farp2 (FERM, ARHGEF and pleckstrin domain-containing protein 2) in Danio rerio

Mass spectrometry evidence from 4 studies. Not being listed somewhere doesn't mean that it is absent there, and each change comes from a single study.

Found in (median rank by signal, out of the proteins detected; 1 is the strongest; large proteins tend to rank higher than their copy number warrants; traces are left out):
* atrium	rank 2600 of 5300 (1 study)
* PAC2 cells	rank 3000 of 6400 (1 study)
* ventricle	rank 3200 of 5000 (1 study)
* embryo	rank 4200 of 7700 (1 study)
* larval trunk	rank 3900 of 5700 (1 study)

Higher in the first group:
* day 14 (stationary phase) vs day 8 (exponential phase), in zebrafish PAC2 embryonic cell line cultured cells: 1.5-fold (n=4)
* day 28 (late stationary phase) vs day 4 (early exponential phase), in zebrafish PAC2 embryonic cell line cultured cells: 1.7-fold (n=3)